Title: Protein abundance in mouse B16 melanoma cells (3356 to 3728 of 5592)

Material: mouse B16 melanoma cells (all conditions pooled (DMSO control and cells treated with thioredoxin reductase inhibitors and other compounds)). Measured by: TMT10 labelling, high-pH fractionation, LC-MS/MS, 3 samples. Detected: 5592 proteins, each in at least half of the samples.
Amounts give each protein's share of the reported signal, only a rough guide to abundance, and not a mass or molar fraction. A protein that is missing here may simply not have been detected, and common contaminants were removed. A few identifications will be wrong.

• Mlh1 (DNA mismatch repair protein Mlh1) — 61 ppm
• Gnao1 (Guanine nucleotide-binding protein G(o) subunit alpha) — 61 ppm
• Fmnl2 (Formin-like protein 2) — 61 ppm
• Mrpl40 (Large ribosomal subunit protein mL40) — 61 ppm
• Cwf19l1 (CWF19-like protein 1) — 61 ppm
• Hs2st1 (Heparan sulfate 2-O-sulfotransferase 1) — 61 ppm
• Ctbp1 (C-terminal-binding protein 1) — 61 ppm
• Rbsn (Rabenosyn-5) — 61 ppm
• Rex1bd (Required for excision 1-B domain-containing protein) — 61 ppm
• Sfxn3 (Sideroflexin-3) — 61 ppm
• Snx33 (Sorting nexin-33) — 61 ppm
• Nedd8 (Ubiquitin-like protein NEDD8) — 61 ppm
• Eif1ad (Probable RNA-binding protein EIF1AD) — 61 ppm
• Ctcf (Transcriptional repressor CTCF) — 60 ppm
• Imp4 (U3 small nucleolar ribonucleoprotein protein IMP4) — 60 ppm
• Gabpa (GA-binding protein alpha chain) — 60 ppm
• Mrps18a (Large ribosomal subunit protein mL66) — 60 ppm
• Slc39a10 (Zinc transporter ZIP10) — 60 ppm
• Rab5a (Ras-related protein Rab-5A) — 60 ppm
• Nxn (Nucleoredoxin) — 60 ppm
• Limk2 (LIM domain kinase 2) — 60 ppm
• Rabggtb (Geranylgeranyl transferase type-2 subunit beta) — 60 ppm
• S100a10 (Protein S100-A10) — 60 ppm
• Eno2 (Gamma-enolase) — 60 ppm
• Gins3 (DNA replication complex GINS protein PSF3) — 60 ppm
• Mfn1 (Mitofusin-1) — 60 ppm
• Erbin (Erbin) — 60 ppm
• Pcgf2 (Polycomb group RING finger protein 2) — 59 ppm
• Haus4 (HAUS augmin-like complex subunit 4) — 59 ppm
• Sh3bgrl3 (SH3 domain-binding glutamic acid-rich-like protein 3) — 59 ppm
• Dcun1d5 (DCN1-like protein 5) — 59 ppm
• Rpap1 (RNA polymerase II-associated protein 1) — 59 ppm
• Ndufa5 (NADH dehydrogenase [ubiquinone] 1 alpha subcomplex subunit 5) — 59 ppm
• Mphosph6 (M-phase phosphoprotein 6) — 59 ppm
• Tomm22 (Mitochondrial import receptor subunit TOM22 homolog) — 59 ppm
• Ndufb9 (NADH dehydrogenase [ubiquinone] 1 beta subcomplex subunit 9) — 59 ppm
• Tmem106b (Transmembrane protein 106B) — 59 ppm
• Lsm14b (Protein LSM14 homolog B) — 59 ppm
• Oxa1l (Mitochondrial inner membrane protein OXA1L) — 59 ppm
• Gpsm1 (G-protein-signaling modulator 1) — 59 ppm
• Tbc1d17 (TBC1 domain family member 17) — 59 ppm
• Brk1 (Protein BRICK1) — 59 ppm
• Nova2 (RNA-binding protein Nova-2) — 59 ppm
• Kifap3 (Kinesin-associated protein 3) — 58 ppm
• Hebp2 (Heme-binding protein 2) — 58 ppm
• Arsa (Arylsulfatase A) — 58 ppm
• B2m (Beta-2-microglobulin) — 58 ppm
• Polr2c (DNA-directed RNA polymerase II subunit RPB3) — 58 ppm
• Tmem263 (Transmembrane protein 263) — 58 ppm
• Tmx4 (Thioredoxin-related transmembrane protein 4) — 58 ppm
• Snx8 (Sorting nexin-8) — 58 ppm
• Rngtt (mRNA-capping enzyme) — 58 ppm
• Ube2e1 (Ubiquitin-conjugating enzyme E2 E1) — 58 ppm
• Ppil3 (Peptidyl-prolyl cis-trans isomerase-like 3) — 58 ppm
• Ntan1 (Protein N-terminal asparagine amidohydrolase) — 58 ppm
• Dhx37 (DEAH (Asp-Glu-Ala-His) box polypeptide 37) — 58 ppm
• Lgmn (Legumain) — 58 ppm
• Akap10 (A-kinase anchor protein 10, mitochondrial) — 58 ppm
• Ndufaf1 (Complex I intermediate-associated protein 30, mitochondrial) — 58 ppm
• Daam1 (Disheveled-associated activator of morphogenesis 1) — 58 ppm
• Plod1 (Procollagen-lysine,2-oxoglutarate 5-dioxygenase 1) — 58 ppm
• Abcb8 (Mitochondrial potassium channel ATP-binding subunit) — 58 ppm
• Tbc1d23 (TBC1 domain family member 23) — 58 ppm
• Ttc33 (Tetratricopeptide repeat protein 33) — 58 ppm
• Vps37b (Vacuolar protein sorting-associated protein 37B) — 58 ppm
• Cops7b (COP9 signalosome complex subunit 7b) — 58 ppm
• Trappc9 (Trafficking protein particle complex subunit 9) — 58 ppm
• Tdp1 (Tyrosyl-DNA phosphodiesterase 1) — 58 ppm
• Ado (2-aminoethanethiol dioxygenase) — 58 ppm
• Ttc5 (Tetratricopeptide repeat protein 5) — 58 ppm
• Mark2 (Serine/threonine-protein kinase MARK2) — 58 ppm
• Ilvbl (2-hydroxyacyl-CoA lyase 2) — 58 ppm
• Jmjd6 (Bifunctional arginine demethylase and lysyl-hydroxylase JMJD6) — 58 ppm
• Ampd3 (AMP deaminase 3) — 58 ppm
• Gnaq (Guanine nucleotide-binding protein G(q) subunit alpha) — 57 ppm
• Arid2 (AT-rich interactive domain-containing protein 2) — 57 ppm
• Smg8 (Nonsense-mediated mRNA decay factor SMG8) — 57 ppm
• Tnrc6b (Trinucleotide repeat-containing gene 6B protein) — 57 ppm
• Usp16 (Ubiquitin carboxyl-terminal hydrolase 16) — 57 ppm
• Mrpl28 (Large ribosomal subunit protein bL28m) — 57 ppm
• Kank2 (KN motif and ankyrin repeat domain-containing protein 2) — 57 ppm
• Fcsk (L-fucose kinase) — 57 ppm
• Nrbf2 (Nuclear receptor-binding factor 2) — 57 ppm
• Prkrip1 (PRKR-interacting protein 1) — 57 ppm
• Kin (DNA/RNA-binding protein KIN17) — 57 ppm
• Nudt3 (Diphosphoinositol polyphosphate phosphohydrolase 1) — 57 ppm
• Smap1 (Stromal membrane-associated protein 1) — 57 ppm
• Gsk3a (Glycogen synthase kinase-3 alpha) — 57 ppm
• Map3k20 (Mitogen-activated protein kinase kinase kinase 20) — 57 ppm
• Slc1a4 (Neutral amino acid transporter A) — 57 ppm
• Map3k7 (Mitogen-activated protein kinase kinase kinase 7) — 57 ppm
• Ndufa11 (NADH dehydrogenase [ubiquinone] 1 alpha subcomplex subunit 11) — 57 ppm
• Mrps16 (Small ribosomal subunit protein bS16m) — 57 ppm
• Pik3ca (Phosphatidylinositol 4,5-bisphosphate 3-kinase catalytic subunit alpha isoform) — 57 ppm
• Nrbp1 (Nuclear receptor-binding protein) — 57 ppm
• Cnot11 (CCR4-NOT transcription complex subunit 11) — 57 ppm
• Ivns1abp (Influenza virus NS1A-binding protein homolog) — 57 ppm
• Arf6 (ADP-ribosylation factor 6) — 57 ppm
• Mrtfb (Myocardin-related transcription factor B) — 57 ppm
• Isoc2a (Isochorismatase domain-containing protein 2A) — 57 ppm
• Armt1 (Damage-control phosphatase ARMT1) — 57 ppm
• Rpia (Ribose-5-phosphate isomerase) — 57 ppm
• Rab3d (Ras-related protein Rab-3D) — 56 ppm
• Med1 (Mediator of RNA polymerase II transcription subunit 1) — 56 ppm
• Prcc (Papillary Renal Cell carcinoma (Translocation-associated)) — 56 ppm
• Nol8 (Nucleolar protein 8) — 56 ppm
• Zc3h7b (Zinc finger CCCH type containing 7B) — 56 ppm
• Cmbl (Carboxymethylenebutenolidase homolog) — 56 ppm
• Ndufaf4 (NADH dehydrogenase [ubiquinone] 1 alpha subcomplex assembly factor 4) — 56 ppm
• Bola2 (BolA-like protein 2) — 56 ppm
• Ndufb11 (NADH dehydrogenase [ubiquinone] 1 beta subcomplex subunit 11, mitochondrial) — 56 ppm
• Tmem109 (Voltage-gated monoatomic cation channel TMEM109) — 56 ppm
• Trmt10c (tRNA methyltransferase 10 homolog C) — 56 ppm
• Pdzd11 (PDZ domain-containing protein 11) — 56 ppm
• Rgl3 (Ral guanine nucleotide dissociation stimulator-like 3) — 56 ppm
• Vps26c (Vacuolar protein sorting-associated protein 26C) — 56 ppm
• Sde2 (Splicing regulator SDE2) — 56 ppm
• Snrpe (Small nuclear ribonucleoprotein E) — 56 ppm
• Ccdc127 (Coiled-coil domain-containing protein 127) — 56 ppm
• Hacd2 (Very-long-chain (3R)-3-hydroxyacyl-CoA dehydratase 2) — 56 ppm
• Gorasp1 (Golgi reassembly-stacking protein 1) — 56 ppm
• Tanc1 (Protein TANC1) — 56 ppm
• Bsdc1 (BSD domain-containing protein 1) — 56 ppm
• Araf (Serine/threonine-protein kinase A-Raf) — 56 ppm
• Espn (Espin) — 56 ppm
• Mrpl45 (Large ribosomal subunit protein mL45) — 56 ppm
• Ubxn1 (UBX domain-containing protein 1) — 55 ppm
• Kyat1 (Kynurenine--oxoglutarate transaminase 1) — 55 ppm
• Telo2 (Telomere length regulation protein TEL2 homolog) — 55 ppm
• Uqcrh (Cytochrome b-c1 complex subunit 6, mitochondrial) — 55 ppm
• Pwp1 (Periodic tryptophan protein 1 homolog) — 55 ppm
• Med20 (Mediator of RNA polymerase II transcription subunit 20) — 55 ppm
• Hps3 (BLOC-2 complex member HPS3) — 55 ppm
• Exosc2 (Exosome complex component RRP4) — 55 ppm
• Eny2 (Transcription and mRNA export factor ENY2) — 55 ppm
• Nubp1 (Cytosolic Fe-S cluster assembly factor NUBP1) — 55 ppm
• Ermp1 (Endoplasmic reticulum metallopeptidase 1) — 55 ppm
• Tor1aip2 (Torsin-1A-interacting protein 2) — 55 ppm
• Nudt16 (U8 snoRNA-decapping enzyme) — 55 ppm
• Zc3hc1 (Zinc finger C3HC-type protein 1) — 55 ppm
• Pacc1 (Proton-activated chloride channel) — 55 ppm
• Ddr2 (Discoidin domain-containing receptor 2) — 55 ppm
• Dhodh (Dihydroorotate dehydrogenase (quinone), mitochondrial) — 55 ppm
• Ppic (Peptidyl-prolyl cis-trans isomerase C) — 55 ppm
• Rnf214 (RING finger protein 214) — 55 ppm
• Padi2 (Protein-arginine deiminase type-2) — 55 ppm
• Chd2 (Chromodomain-helicase-DNA-binding protein 2) — 55 ppm
• Phip (PH-interacting protein) — 55 ppm
• Rilpl1 (RILP-like protein 1) — 55 ppm
• Commd7 (COMM domain-containing protein 7) — 55 ppm
• Akap12 (A-kinase anchor protein 12) — 54 ppm
• Fkbp2 (Peptidyl-prolyl cis-trans isomerase FKBP2) — 54 ppm
• Bola3 (BolA-like protein 3) — 54 ppm
• Exoc6b (Exocyst complex component 6B) — 54 ppm
• Emc4 (ER membrane protein complex subunit 4) — 54 ppm
• Zbtb8os (Protein archease) — 54 ppm
• Tmem176b (Transmembrane protein 176B) — 54 ppm
• Irf2bp2 (Interferon regulatory factor 2-binding protein 2) — 54 ppm
• Ubl3 (Ubiquitin-like protein 3) — 54 ppm
• Ric8a (Chaperone Ric-8A) — 54 ppm
• Tab1 (TGF-beta-activated kinase 1 and MAP3K7-binding protein 1) — 54 ppm
• Rpp40 (Ribonuclease P protein subunit p40) — 54 ppm
• Dcaf13 (DDB1- and CUL4-associated factor 13) — 54 ppm
• Mrpl2 (Large ribosomal subunit protein uL2m) — 54 ppm
• Hypk (Huntingtin-interacting protein K) — 54 ppm
• Ccs (Copper chaperone for superoxide dismutase) — 54 ppm
• Dhrs11 (Dehydrogenase/reductase SDR family member 11) — 54 ppm
• Dad1 (Dolichyl-diphosphooligosaccharide--protein glycosyltransferase subunit DAD1) — 54 ppm
• Wars2 (Tryptophan--tRNA ligase, mitochondrial) — 54 ppm
• Arap1 (Arf-GAP with Rho-GAP domain, ANK repeat and PH domain-containing protein 1) — 54 ppm
• Phpt1 (14 kDa phosphohistidine phosphatase) — 54 ppm
• Gpat4 (Glycerol-3-phosphate acyltransferase 4) — 53 ppm
• Ppp2cb (Serine/threonine-protein phosphatase 2A catalytic subunit beta isoform) — 53 ppm
• Mecp2 (Methyl-CpG-binding protein 2) — 53 ppm
• Spcs1 (Signal peptidase complex subunit 1) — 53 ppm
• Kif4 (Chromosome-associated kinesin KIF4) — 53 ppm
• Nelfcd (Negative elongation factor D) — 53 ppm
• Ndufb5 (NADH dehydrogenase [ubiquinone] 1 beta subcomplex subunit 5, mitochondrial) — 53 ppm
• Hsd17b7 (3-keto-steroid reductase/17-beta-hydroxysteroid dehydrogenase 7) — 53 ppm
• Trir (Telomerase RNA component interacting RNase) — 53 ppm
• Znf800 (Zinc finger protein 800) — 53 ppm
• Dnajb6 (DnaJ homolog subfamily B member 6) — 53 ppm
• Thoc7 (THO complex subunit 7 homolog) — 53 ppm
• Cisd3 (CDGSH iron-sulfur domain-containing protein 3, mitochondrial) — 53 ppm
• Brd7 (Bromodomain-containing protein 7) — 53 ppm
• Smg9 (Nonsense-mediated mRNA decay factor SMG9) — 53 ppm
• Aamdc (Mth938 domain-containing protein) — 53 ppm
• Fam162a (Protein FAM162A) — 53 ppm
• Pafah1b3 (Platelet-activating factor acetylhydrolase IB subunit alpha1) — 53 ppm
• Fam118b (Protein FAM118B) — 53 ppm
• Afg1l (AFG1-like ATPase) — 53 ppm
• Akr1b7 (Aldo-keto reductase family 1 member B7) — 53 ppm
• Cox7a2 (Cytochrome c oxidase subunit 7A2, mitochondrial) — 53 ppm
• Mrps28 (Small ribosomal subunit protein bS1m) — 53 ppm
• Chmp5 (Charged multivesicular body protein 5) — 53 ppm
• Q91WE4 (UPF0729 protein C18orf32 homolog) — 53 ppm
• Pla2g6 (85/88 kDa calcium-independent phospholipase A2) — 52 ppm
• Pno1 (RNA-binding protein PNO1) — 52 ppm
• Eral1 (GTPase Era, mitochondrial) — 52 ppm
• Synpo (Synaptopodin) — 52 ppm
• Polr2h (DNA-directed RNA polymerases I, II, and III subunit RPABC3) — 52 ppm
• Slc6a6 (Sodium- and chloride-dependent taurine transporter) — 52 ppm
• Flad1 (FAD synthase) — 52 ppm
• Spats2 (Spermatogenesis-associated serine-rich protein 2) — 52 ppm
• Map6 (Microtubule-associated protein 6) — 52 ppm
• Vps37a (Vacuolar protein sorting-associated protein 37A) — 52 ppm
• H2-D1/H2-L (H-2 class I histocompatibility antigen, D-B alpha chain) — 52 ppm
• Sat2 (Thialysine N-epsilon-acetyltransferase) — 52 ppm
• Smad2 (Mothers against decapentaplegic homolog 2) — 52 ppm
• Pole3 (DNA polymerase epsilon subunit 3) — 52 ppm
• Dhps (Deoxyhypusine synthase) — 52 ppm
• Vti1a (Vesicle transport through interaction with t-SNAREs homolog 1A) — 52 ppm
• Plscr1 (Phospholipid scramblase 1) — 52 ppm
• Sumo1 (Small ubiquitin-related modifier 1) — 52 ppm
• Micos13 (MICOS complex subunit MIC13) — 52 ppm
• Rprd2 (Regulation of nuclear pre-mRNA domain-containing protein 2) — 52 ppm
• Nt5dc2 (5'-nucleotidase domain containing 2) — 51 ppm
• Nedd1 (Protein NEDD1) — 51 ppm
• Ube2d1 (Ubiquitin-conjugating enzyme E2 D1) — 51 ppm
• Med23 (Mediator of RNA polymerase II transcription subunit 23) — 51 ppm
• Gnl2 (Nucleolar GTP-binding protein 2) — 51 ppm
• Gca (Grancalcin) — 51 ppm
• Lias (Lipoyl synthase, mitochondrial) — 51 ppm
• Jund (Transcription factor JunD) — 51 ppm
• Tmed1 (Transmembrane emp24 domain-containing protein 1) — 51 ppm
• Rbfox2/Rbfox1 (RNA binding protein fox-1 homolog 2) — 51 ppm
• Trmu (Mitochondrial tRNA-specific 2-thiouridylase 1) — 51 ppm
• Mob2 (MOB kinase activator 2) — 51 ppm
• Hars2 (Histidine--tRNA ligase, mitochondrial) — 51 ppm
• Ripk1 (Receptor-interacting serine/threonine-protein kinase 1) — 51 ppm
• Hccs (Holocytochrome c-type synthase) — 51 ppm
• Abr (Active breakpoint cluster region-related protein) — 51 ppm
• Ptrhd1 (Putative peptidyl-tRNA hydrolase PTRHD1) — 51 ppm
• Smpd2 (Sphingomyelin phosphodiesterase 2) — 51 ppm
• Chtf18 (Chromosome transmission fidelity protein 18 homolog) — 51 ppm
• Polr2j (DNA-directed RNA polymerase II subunit RPB11) — 51 ppm
• Fahd1 (Oxaloacetate tautomerase FAHD1, mitochondrial) — 51 ppm
• Gtf3c2 (General transcription factor 3C polypeptide 2) — 51 ppm
• Cdk17 (Cyclin-dependent kinase 17) — 51 ppm
• Elp6 (Elongator complex protein 6) — 51 ppm
• Erlin1 (Erlin-1) — 51 ppm
• Fam234a (Protein FAM234A) — 50 ppm
• Arfip2 (Arfaptin-2) — 50 ppm
• Plod3 (Multifunctional procollagen lysine hydroxylase and glycosyltransferase LH3) — 50 ppm
• Pithd1 (PITH domain-containing protein 1) — 50 ppm
• Pym1 (Partner of Y14 and mago) — 50 ppm
• Rigi (Antiviral innate immune response receptor RIG-I) — 50 ppm
• Pggt1b (Geranylgeranyl transferase type-1 subunit beta) — 50 ppm
• Fabp7 (Fatty acid-binding protein, brain) — 50 ppm
• Polr3b (DNA-directed RNA polymerase III subunit RPC2) — 50 ppm
• Ppp4c (Serine/threonine-protein phosphatase 4 catalytic subunit) — 50 ppm
• Ckap2 (Cytoskeleton-associated protein 2) — 50 ppm
• Tnfaip2 (Tumor necrosis factor alpha-induced protein 2) — 50 ppm
• Gnai3 (Guanine nucleotide-binding protein G(i) subunit alpha-3) — 50 ppm
• Tom1l2 (TOM1-like protein 2) — 50 ppm
• Gpr137b (Integral membrane protein GPR137B) — 50 ppm
• Abitram (Protein Abitram) — 50 ppm
• Taf15 (TAF15 RNA polymerase II, TATA box binding protein (TBP)-associated factor) — 50 ppm
• Dvl2 (Segment polarity protein dishevelled homolog DVL-2) — 50 ppm
• Ccnh (Cyclin-H) — 50 ppm
• Eri3 (ERI1 exoribonuclease 3) — 50 ppm
• Mylk (Myosin light chain kinase, smooth muscle) — 50 ppm
• Ergic2 (Endoplasmic reticulum-Golgi intermediate compartment protein 2) — 50 ppm
• Rnaset2b/Rnaset2a (Ribonuclease T2-B) — 50 ppm
• Srbd1 (S1 RNA-binding domain-containing protein 1) — 50 ppm
• Unc119 (Protein unc-119 homolog A) — 50 ppm
• Prpf39 (Pre-mRNA-processing factor 39) — 50 ppm
• Ano6 (Anoctamin-6) — 49 ppm
• Ralgapa1 (Ral GTPase-activating protein subunit alpha-1) — 49 ppm
• Rer1 (Protein RER1) — 49 ppm
• Cbr3 (Carbonyl reductase [NADPH] 3) — 49 ppm
• Bltp3b (Bridge-like lipid transfer protein family member 3B) — 49 ppm
• Fadd (FAS-associated death domain protein) — 49 ppm
• Wdr4 (tRNA (guanine-N(7)-)-methyltransferase non-catalytic subunit WDR4) — 49 ppm
• Usp34 (Ubiquitin carboxyl-terminal hydrolase 34) — 49 ppm
• Znf830 (Zinc finger protein 830) — 49 ppm
• Dynlt1 (Dynein light chain Tctex-type 1) — 49 ppm
• Ttpal (Alpha-tocopherol transfer protein-like) — 49 ppm
• Scrn3 (Secernin-3) — 49 ppm
• Lyplal1 (Lysophospholipase-like protein 1) — 49 ppm
• Mrpl43 (Large ribosomal subunit protein mL43) — 49 ppm
• Ubqln4 (Ubiquilin-4) — 49 ppm
• Nhp2 (H/ACA ribonucleoprotein complex subunit 2) — 49 ppm
• Cwc15 (Spliceosome-associated protein CWC15 homolog) — 49 ppm
• Psmf1 (Proteasome inhibitor PI31 subunit) — 49 ppm
• Golm2 (Protein GOLM2) — 49 ppm
• Ntmt1 (N-terminal Xaa-Pro-Lys N-methyltransferase 1) — 49 ppm
• Rab33b (Ras-related protein Rab-33B) — 49 ppm
• Wdr41 (WD repeat-containing protein 41) — 49 ppm
• Kif2c (Kinesin-like protein KIF2C) — 49 ppm
• Haus1 (HAUS augmin-like complex subunit 1) — 49 ppm
• Fbxo2 (F-box only protein 2) — 49 ppm
• Osbpl1a (Oxysterol-binding protein-related protein 1) — 49 ppm
• Mrpl35 (Large ribosomal subunit protein bL35m) — 49 ppm
• Dynll2 (Dynein light chain 2, cytoplasmic) — 49 ppm
• Ccdc134 (Coiled-coil domain-containing protein 134) — 48 ppm
• Pick1 (PRKCA-binding protein) — 48 ppm
• Ssr3 (Translocon-associated protein subunit gamma) — 48 ppm
• Cep170b (Centrosomal protein of 170 kDa protein B) — 48 ppm
• Pex5 (Peroxisomal targeting signal 1 receptor) — 48 ppm
• Znfx1 (NFX1-type zinc finger-containing protein 1) — 48 ppm
• Isoc2b (Isochorismatase domain-containing protein 2B) — 48 ppm
• Zfand6 (AN1-type zinc finger protein 6) — 48 ppm
• Nckap5l (Nck-associated protein 5-like) — 48 ppm
• Fyco1 (FYVE and coiled-coil domain-containing protein 1) — 48 ppm
• Nat9 (Alpha/beta-tubulin-N-acetyltransferase 9) — 48 ppm
• Acss2 (Acetyl-coenzyme A synthetase, cytoplasmic) — 48 ppm
• Colgalt1 (Procollagen galactosyltransferase 1) — 48 ppm
• Slirp (SRA stem-loop-interacting RNA-binding protein, mitochondrial) — 48 ppm
• Borcs5 (BLOC-1-related complex subunit 5) — 48 ppm
• Sf3b4 (Splicing factor 3B subunit 4) — 48 ppm
• Timm23 (Mitochondrial import inner membrane translocase subunit Tim23) — 48 ppm
• Dpp7 (Dipeptidyl peptidase 2) — 48 ppm
• Sntb1 (Beta-1-syntrophin) — 48 ppm
• Abcb6 (ATP-binding cassette sub-family B member 6) — 48 ppm
• Usp48 (Ubiquitin carboxyl-terminal hydrolase 48) — 48 ppm
• Srsf10 (Serine/arginine-rich splicing factor 10) — 48 ppm
• Dgat1 (Diacylglycerol O-acyltransferase 1) — 48 ppm
• Tuba1c (Tubulin alpha-1C chain) — 48 ppm
• Dnah2 (Dynein axonemal heavy chain 2) — 48 ppm
• Tmem167b (Protein kish-B) — 48 ppm
• Synrg (Synergin, gamma) — 48 ppm
• Acy1 (Aminoacylase-1) — 48 ppm
• Lmf1 (Lipase maturation factor 1) — 47 ppm
• Abhd14b (Putative protein-lysine deacylase ABHD14B) — 47 ppm
• Haus6 (HAUS augmin-like complex, subunit 6) — 47 ppm
• Atg5 (Autophagy protein 5) — 47 ppm
• Brcc3 (Lys-63-specific deubiquitinase BRCC36) — 47 ppm
• Atp11c (Phospholipid-transporting ATPase 11C) — 47 ppm
• Ddx3y (ATP-dependent RNA helicase DDX3Y) — 47 ppm
• Ensa (Alpha-endosulfine) — 47 ppm
• Txn2 (Thioredoxin, mitochondrial) — 47 ppm
• Tkfc (Triokinase/FMN cyclase) — 47 ppm
• Rnf14 (E3 ubiquitin-protein ligase RNF14) — 47 ppm
• Itgb5 (Integrin beta-5) — 47 ppm
• Racgap1 (Rac GTPase-activating protein 1) — 47 ppm
• Ift27 (Intraflagellar transport protein 27 homolog) — 47 ppm
• Chlsn (Cholesin) — 47 ppm
• Riok2 (Serine/threonine-protein kinase RIO2) — 47 ppm
• Tjap1 (Tight junction-associated protein 1) — 46 ppm
• Chkb (Choline/ethanolamine kinase) — 46 ppm
• Phldb3 (Pleckstrin homology like domain, family B, member 3) — 46 ppm
• Ramac (RNA guanine-N7 methyltransferase activating subunit) — 46 ppm
• Med14 (Mediator of RNA polymerase II transcription subunit 14) — 46 ppm
• Polr1c (DNA-directed RNA polymerases I and III subunit RPAC1) — 46 ppm
• Ddrgk1 (DDRGK domain-containing protein 1) — 46 ppm
• Mff (Mitochondrial fission factor) — 46 ppm
• Kbtbd2 (Kelch repeat and BTB domain-containing protein 2) — 46 ppm
• Vps13a (Intermembrane lipid transfer protein VPS13A) — 46 ppm, seen in 2 of 3
• Ppp1r2 (Protein phosphatase inhibitor 2) — 46 ppm
• Decr2 (Peroxisomal 2,4-dienoyl-CoA reductase [(3E)-enoyl-CoA-producing]) — 46 ppm
• Arl14ep (ARL14 effector protein) — 46 ppm
• Uqcc1 (Ubiquinol-cytochrome c reductase complex assembly factor 1) — 46 ppm
• Nacc1 (Nucleus accumbens-associated protein 1) — 46 ppm
• Asdurf (Asnsd1 upstream reading frame) — 46 ppm
• Ints6 (Integrator complex subunit 6) — 46 ppm
• Ppip5k2 (Inositol hexakisphosphate and diphosphoinositol-pentakisphosphate kinase 2) — 46 ppm
• Rab9a (Ras-related protein Rab-9A) — 46 ppm
• Wtap (Pre-mRNA-splicing regulator WTAP) — 46 ppm
• Rufy2 (RUN and FYVE domain-containing protein 2) — 46 ppm
• Acy3 (N-acyl-aromatic-L-amino acid amidohydrolase (carboxylate-forming)) — 46 ppm
• Mettl16 (RNA N(6)-adenosine-methyltransferase METTL16) — 46 ppm
• Trim24 (Transcription intermediary factor 1-alpha) — 46 ppm
• Ppfibp2 (Liprin-beta-2) — 46 ppm
• Ddhd2 (Triacylglycerol hydrolase DDHD2) — 46 ppm
• Cmss1 (Protein CMSS1) — 46 ppm
• Ralb (Ras-related protein Ral-B) — 46 ppm
• Mrrf (Ribosome-recycling factor, mitochondrial) — 46 ppm
• Zfand1 (AN1-type zinc finger protein 1) — 46 ppm
• Mrpl21 (Large ribosomal subunit protein bL21m) — 46 ppm
• Cpne2 (Copine-2) — 45 ppm
• Ap3s2 (AP-3 complex subunit sigma-2) — 45 ppm
• Aar2 (Protein AAR2 homolog) — 45 ppm